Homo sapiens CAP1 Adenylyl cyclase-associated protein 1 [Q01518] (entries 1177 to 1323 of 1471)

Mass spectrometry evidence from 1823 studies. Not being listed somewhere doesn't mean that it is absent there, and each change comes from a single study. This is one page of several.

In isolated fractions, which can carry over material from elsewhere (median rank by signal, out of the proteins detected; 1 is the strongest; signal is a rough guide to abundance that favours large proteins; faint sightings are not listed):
• frontal cortex, aggregate-depleted supernatant; #430 of 1500 (1 study)
• MDA-MB-231 cells, mitochondria; #500 of 2100 (1 study)
• frontal cortex, sarkosyl-insoluble fraction; #530 of 2100 (1 study)
• U2OS cells, mitochondrial membranes; #700 of 3600 (1 study)
• IMR-5 cells, plasma membrane; #780 of 4500 (1 study)
• Ewing sarcoma xenograft tumors, plasma membrane (Homo sapiens with Mus musculus); #530 of 1800 (1 study)
• liver, low-speed pellet; #740 of 3600 (1 study)
• IMR-90 cells, insoluble fraction; #1100 of 7300 (1 study)
• liver, microsomes; #770 of 3800 (1 study)
• NLF cells, plasma membrane; #830 of 4300 (1 study)
• SW480 cells, culture medium; #920 of 5100 (1 study)
• NGP cells, plasma membrane; #970 of 5500 (1 study)
• fibroblasts, mitochondria; #640 of 2300 (1 study)
• H1299 cells, nuclear inclusions; #760 of 3300 (1 study)
• plasma cells, cell surface; #780 of 3500 (1 study)
• SH-SY5Y cells, mitochondria; #720 of 3000 (1 study)
• SK-N-AS cells, plasma membrane; #880 of 4400 (1 study)
• LNCaP cells, extracellular vesicles; #840 of 3800 (1 study)
• foreskin fibroblasts, nucleus; #910 of 4500 (1 study)
• glioblastoma cells, mitochondria-associated membranes; #1200 of 7500 (1 study)
• HEK293 cells, mitochondria; #800 of 3100 (4 studies, 500 to 1600)
• SK-N-BE(2)-C cells, plasma membrane; #1000 of 4900 (1 study)
• brain white matter, myelin; #960 of 4600 (1 study)
• induced pluripotent stem cells, mitochondria-enriched membranes; #860 of 3300 (1 study)
• myoblasts, membranes; #830 of 3000 (1 study)
• A549 cells, late endosomes (Homo sapiens with Influenza A virus); #1300 of 7200 (1 study)
• HEK293 cells, nucleoplasm; #1000 of 4000 (1 study)
• A549 cells, early endosomes (Homo sapiens with Influenza A virus); #1400 of 7400 (1 study)
• retinal pigment epithelium, mitochondria-enriched fraction; #1100 of 4100 (1 study)
• HEK293F cells, nucleus; #1300 of 5100 (1 study)

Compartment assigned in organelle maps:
• cytosol (UniProt gives cell membrane); U2OS cells, NCI-H1568 cells, HFFF2 cells, iNeurons, HaCaT cells, CFBE41o- cells, A549 cells
• cytoplasm (UniProt gives cell membrane); MRC-5 cells, fibroblasts

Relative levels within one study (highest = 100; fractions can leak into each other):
• kidney cancer cell lines 100, thyroid cancer cells 89, pleura cancer cell lines 85, skin cancer cell lines 80, down to prostate cancer cell lines 35
• SUM149PT cells 100, HCC38 cells 99, HCC1143 cells 95, BT-20 cells 83, down to MCF7 cells 55
• Kupffer cells 100, hepatic stellate cells 61, liver sinusoidal endothelial cells 46, hepatocytes 8
• foreskin fibroblasts 100, embryoid bodies 42, induced pluripotent stem cells 39
• foreskin fibroblasts 100, embryoid bodies 48, embryonic stem cells 45
• foreskin fibroblasts 100, embryoid bodies 61, embryonic stem cells 50
• TOM-1 cells cell surface 100, SEM cells cell surface 82, EBV B lymphoblastoid cells cell surface 73, BV-173 cells cell surface 46, down to BEL-1 cells cell surface 13
• dermal fibroblasts extracellular vesicles 100, adipose-derived mesenchymal stromal cells extracellular vesicles 97, dermal fibroblasts culture medium 4
• THP-1 cells 100, MOLM-13 cells 27, OCI-AML2 cells 21, MM1 cells 21, down to HL-60 cells 6
• TALL-104 cells 100, NALL-1 cells 61, CCRF-HSB-2 cells 51, SUP-B15 cells 51, down to Jurkat cells 25
• COR-L24 cells 100, TT cells 31, SU.86.86 cells 17, KYSE-270 cells 11
• AsPC-1 cells 100, Hs 766T cells 88, MIA PaCa-2 cells 56, PL45 cells 37
• foreskin fibroblasts 100, 2102Ep cells 64, embryonic stem cells 40
• HFE cells 100, MKN cells 49, NUGC cells 48
• iPSC-derived endothelial cells 100, HUVEC 83, induced pluripotent stem cells 21
• fractions of trophectoderm stem cells: whole 100, extracellular vesicles 81, nanovesicles 14
• SK-N-AS cells 100, CAL-33 cells 80, Jurkat cells 52, HEK293T cells 37
• stromal vascular fraction 100, adipocytes 58, white adipose tissue 49
• RPE1 cells 100, U2OS cells 70, HCT116 cells 42, HEK293T cells 26
• SNU-387 cells 100, HLF cells 44, HLE cells 41, HuH-6 cells 32, down to HepG2 cells 20
• SK-MEL-2 cells 100, NCI-H2030 cells 86, SK-MEL-147 cells 86, LPS141 cells 77, down to Jurkat cells 46
• SW1990 cells 100, PANC-1 cells 85, HPAC cells 80, MIA PaCa-2 cells 58, down to AsPC-1 cells 41
• SNU-387 cells 100, HLF cells 44, HLE cells 42, PH5CH-LTm cells 37, down to HepG2 cells 20
• NCI-H23 cells culture medium 100, NCI-H1975 cells culture medium 39, NCI-H1437 cells culture medium 23
• JHOC-5 cells 100, KURAMOCHI cells 85, SK-OV-3 cells 79, CaOV3 cells 69, down to A2780 cells 30
• fractions of neural stem cells: cytosol 100, whole 86, nucleus 25
• fractions of HEK293T cells: whole 100, microsomes 82, REEP5-positive ER membrane vesicles 32
• fractions of MDA-MB-231 cells: large extracellular vesicles 100, blebbisomes 56, motile vesicles 53, small extracellular vesicles 28

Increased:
• PeS-9 (4 µM, 48 h) vs DMSO vehicle — human 22Rv1 prostate cancer cells — 1.6× (n=3)
• 24 h after induction vs uninduced, both DMSO vehicle — chromatin fraction of human BLaER1 cells — 1.9× (n=3)
• triple-negative breast tumor vs matched adjacent non-tumor tissue — surgically resected breast tissue from patients with triple-negative breast cancer — 1.6× (n=9)
• SARS-CoV-2 infection (24 h) vs mock — human Calu-3 cells — 2.4× (n=3)
• hESC-macrophage engraftment vs no macrophages, day 3 — engineered cardiac microtissues from human embryonic stem cell-derived cardiomyocytes and fibroblasts — 2.5× (n=7)
• hESC-macrophage engraftment vs no macrophages, day 14 — engineered cardiac microtissues from human embryonic stem cell-derived cardiomyocytes and fibroblasts — 2.2× (n=9)
• day 43 vs day 0 of differentiation — human cerebral organoids derived from stem cells — 1.5× (n=4)
• day 70 vs day 0 of differentiation — human cerebral organoids derived from stem cells — 1.7× (n=4)
• day 120 vs day 0 of differentiation — human cerebral organoids derived from stem cells — 1.8× (n=4)
• subarachnoid hemorrhage vs control — cerebrospinal fluid from human patients — 3.2× (n=4)
• cortical organoids (IDMA medium) vs undifferentiated iPSCs — 10-week cortical organoids differentiated from human induced pluripotent stem cells vs human induced pluripotent stem cells (UCLiOO017-A-1 line) — 1.6× (n=3)
• cortical organoids (BrainPhys medium) vs undifferentiated iPSCs — 10-week cortical organoids differentiated from human induced pluripotent stem cells vs human induced pluripotent stem cells (UCLiOO017-A-1 line) — 1.8× (n=3)
• P2 + P5 peptides vs untreated — secreted proteins in serum-free culture supernatant of primary human dermal fibroblasts — quantified only in P2+P5 peptides (n=3)
• Barrett's esophagus vs normal esophagus — esophageal biopsies from humans — 1.6× (n=5)
• eosinophilic esophagitis vs healthy control — esophageal epithelial biopsies from adults — 1.5× (n=10)
• neoplastic parenchyma vs histologically healthy acinar parenchyma — microdissected parenchymal regions of pancreas from pancreatic ductal adenocarcinoma patients — 1.7× (n=9)
• 5 µM FRB44 vs untreated — patient-derived GNS166 glioma stem cells cultured as adherent neural stem cell cultures — 1.5× (n=4)
• 5 µM FRB56 vs untreated — patient-derived GNS166 glioma stem cells cultured as adherent neural stem cell cultures — 1.5× (n=4)
• day 12 of hepatogenic differentiation vs day 0 undifferentiated — human induced pluripotent stem cells undergoing hepatogenic differentiation — 2.1× (n=4)
• day 12 of HC3X differentiation vs day 0 undifferentiated — human induced pluripotent stem cells undergoing hepatogenic differentiation — 2.1× (n=4)
• day 20 of HC3X differentiation vs day 0 undifferentiated — human induced pluripotent stem cells undergoing hepatogenic differentiation — 1.9× (n=4)
• vaccinia virus infection (18 h) vs mock — human HFFF-TERT fibroblasts, cell-surface glycoprotein enrichment — 1.9× (n=2)
• ATRA (10 µM, 72 h) vs no ATRA, wild type — human HL-60 cells — 1.9× (n=2)
• sodium butyrate (0.5 mM, 5 days) vs undifferentiated — human HL-60 clone 15 cells — 1.6× (n=4)
• sodium butyrate plus IL-5 (5 days) vs undifferentiated — human HL-60 clone 15 cells — 1.6× (n=4)
• ionizing radiation-induced senescence vs proliferating cells — human hTERT RPE-1 retinal pigment epithelial cells — 1.6× (n=4)
• 5 uM alpha-amanitin (24 h) vs DMSO control — secretome (conditioned medium) of human Huh-7 cells — 1.3× (n=2)
• day 7 vs day 0 of differentiation — human imBMEP-A immortalized bone marrow erythroid progenitor cells — 3× (n=8)
• induced hepatocytes vs iPSCs, both control — induced hepatocytes differentiated from human iPSCs in culture vs human induced pluripotent stem cells — 1.6× (n=5)
• 9 days of differentiation vs undifferentiated iPSCs — human iPSC-derived NGN2-induced glial-free excitatory neurons (igNeurons) differentiated from iPSCs — 1.9× (n=3)
• iPSC-derived endothelial cells (day 21) vs undifferentiated iPSCs — human iPSC-derived endothelial cells vs human induced pluripotent stem cells — 4× (n=3)
• day 17 of differentiation vs day 0 — human induced pluripotent stem cells differentiated into keratinocytes in culture — 2.1× (n=5)
• day 10 of neuronal differentiation vs undifferentiated iPSCs — human KOLF2.1J iPSCs differentiated into neurons in culture — 1.6× (n=5)
• day 14 of neuronal differentiation vs undifferentiated iPSCs — human KOLF2.1J iPSCs differentiated into neurons in culture — 1.5× (n=5)
• day 4 of differentiation vs day 0 iPSCs — human Ff-I01 iPSCs differentiated into hepatocyte-like cells in 2D culture — 1.4× (n=2)
• apical-out suspension culture vs Matrigel culture, both in differentiation medium for 6 days — human jejunal enteroids derived from adult stem cells — 1.9× (n=4)
• PMA vs untreated, in SNORD127-inactivated cells — human K562 cells with SNORD127 gene inactivated — 1.7× (n=3)
• PMA vs untreated, in SNORD98-inactivated cells — human K562 cells with SNORD98 gene inactivated — 1.7× (n=4)
• PMA vs untreated, in SNORD91A-inactivated cells — human K562 cells with SNORD91A gene inactivated — 1.9× (n=4)
• ATP6V1E1 knockdown vs non-targeting control — lysosomes isolated by Lyso-IP from human K562 CRISPRi cells (total lysosomal extract) — 1.5× (n=3)
• severe alcohol-related hepatitis vs healthy liver — RIPA-soluble protein fraction of human liver tissue — 2.3× (n=11)
• alcohol-related cirrhosis vs healthy liver — RIPA-soluble protein fraction of human liver tissue — 1.6× (n=11)
• severe alcohol-related hepatitis vs healthy liver — RIPA-insoluble protein fraction of human liver tissue — 2.2× (n=11)
• severe alcohol-related hepatitis vs alcohol-related cirrhosis — RIPA-insoluble protein fraction of human liver tissue — 1.7× (n=11)
• 10 nM R1881 vs ethanol vehicle — human LNCaP cells grown in charcoal-stripped serum medium — 2× (n=3)
• day 15 of differentiation vs day 0, wild type — human LUHMES cells differentiated towards neurons in culture — 1.7× (n=3)
• CL1-5 cell line vs CL1-0 cell line — membrane proteins from human lung adenocarcinoma cell lines — 1.7× (n=3)
• TGF-β1 (10 days) vs untreated — human MCF10A cells — 1.7× (n=2)
• palbociclib (7 days) vs DMSO, in serum-containing medium — human MDA-MB-231 breast cancer cells — 1.5× (n=2)
• palbociclib (7 days) vs DMSO, serum-free medium for the last 24 h — human MDA-MB-231 breast cancer cells — 1.5× (n=3)
• palbociclib (7 days) vs DMSO — serum-free culture medium of human MDA-MB-231 breast cancer cells — 1.7× (n=3)
• MDA-MB-231 triple-negative breast cancer cells vs non-tumorigenic MCF-10A cells — human MDA-MB-231 breast cancer cells vs human MCF-10A breast epithelial cells — 1.6× (n=9)
• pancreatic ductal adenocarcinoma vs normal — formalin-fixed paraffin-embedded pancreas tissue from people — 3.4× (n=9)
• signet ring carcinoma cells vs non-cancerous epithelial cells — laser-microdissected cells from formalin-fixed prostate tissue of a patient with signet ring cell carcinoma — 5.9× (n=3)
• 48 h after enzymatic dissociation vs undissociated monolayer — human induced pluripotent stem cell-derived retinal pigment epithelium monolayers — 1.3× (n=3)
• 7 days after wounding vs 1 day after wounding — full-thickness skin biopsies from leg wounds of healthy older adults — 1.4× (n=14)
• postoperative leakage vs no leakage, day 3 after surgery — postoperative abdominal drain fluid from patients after pancreatic surgery — 1.6× (n=14)
• squamous cell carcinoma vs basal cell carcinoma — tumour interstitial fluid from human skin tumour biopsies — 1.5× (n=7)
• prostratin vs untreated — human U1 promonocytic cells latently infected with HIV-1 — 1.3× (n=3)
• H2O2 (60 min) vs untreated — chromatin fraction of human U2OS cells — 1.6× (n=4)
• prostratin vs untreated — human U937 promonocytic cells — 1.4× (n=3)
• recipients 4 weeks after transplantation vs donors before transplantation — urine of people in living kidney transplantation — 1.9× (n=23)

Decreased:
• 22Rv1 prostate cancer cells vs benign RWPE-1 cells, both in MEM — human 22Rv1 prostate cancer cells vs human RWPE-1 benign prostate epithelial cells — 1.8× (n=3)
• SARS-CoV-2 infection vs mock — primary human brain astrocytes cultured from healthy cortical tissue — 1.7× (n=3)
• HIV-1 and SARS-CoV-2 co-infection vs mock — primary human brain astrocytes cultured from healthy cortical tissue — 2.2× (n=3)
• EBV infection (2 days) vs uninfected — primary B cells isolated from human peripheral blood and cultured — 1.5× (n=3)
• EBV infection (4 days) vs uninfected — primary B cells isolated from human peripheral blood and cultured — 2.2× (n=3)
• EBV infection (7 days) vs uninfected — primary B cells isolated from human peripheral blood and cultured — 2.2× (n=3)
• EBV infection (14 days) vs uninfected — primary B cells isolated from human peripheral blood and cultured — 2.2× (n=3)
• EBV infection (28 days) vs uninfected — primary B cells isolated from human peripheral blood and cultured — 2.3× (n=3)
• adipogenic differentiation (14 days) vs undifferentiated — human bone marrow-derived mesenchymal stromal cells expanded in culture — 2.4× (n=5)
• active MSC-EV preparations vs platelet lysate EV control — extracellular vesicles from conditioned medium of human bone marrow mesenchymal stromal cells vs extracellular vesicles prepared from unconditioned platelet lysate-supplemented culture medium — 1.5× (n=3)
• development group (neonates and infants) vs children and adults — brain microvessels isolated from post-mortem human cortex — 1.7× (n=10)
• 30 days of differentiation vs undifferentiated stem cells — human neocortex-derived neuroepithelial stem cell cultures — 3.4× (n=3)
• 60 days of differentiation vs undifferentiated stem cells — human neocortex-derived neuroepithelial stem cell cultures — 3.9× (n=3)
• 90 days of differentiation vs undifferentiated stem cells — human neocortex-derived neuroepithelial stem cell cultures — 4.3× (n=3)
• 120 days of differentiation vs undifferentiated stem cells — human neocortex-derived neuroepithelial stem cell cultures — 3.9× (n=2)
• MRPS27 knockout vs wild type — human HEK293 cells — 2.1× (n=4)
• abasic-modified miR-34a vs negative control siRNA — human HEK293T cells — 1.4× (n=5)
• day 11 vs day 7 of culture — human hematopoietic stem cells cultured ex vivo — 1.6× (n=4)
• HCMV infection (72 h) vs mock, in wild-type cells — human HFF-1 foreskin fibroblasts — 1.6× (n=4)
• narciclasine (24 h) vs DMSO — human HMC3 microglial cells — 1.5× (n=3)
• miR-940 overexpression vs control pre-miR transfection — human HT-1080 fibrosarcoma cells — 1.9× (n=4)
• day 60 vs day 5 of maturation, wild type — human iPSC-derived cardiomyocytes — 3.1× (n=3)
• day 7 of differentiation vs day 0 iPSCs — human Ff-I01 iPSCs differentiated into hepatocyte-like cells in 2D culture — 1.6× (n=3)
• day 9 of differentiation vs day 0 iPSCs — human Ff-I01 iPSCs differentiated into hepatocyte-like cells in 2D culture — 1.4× (n=3)
• day 11 of differentiation vs day 0 iPSCs — human Ff-I01 iPSCs differentiated into hepatocyte-like cells in 2D culture — 1.7× (n=3)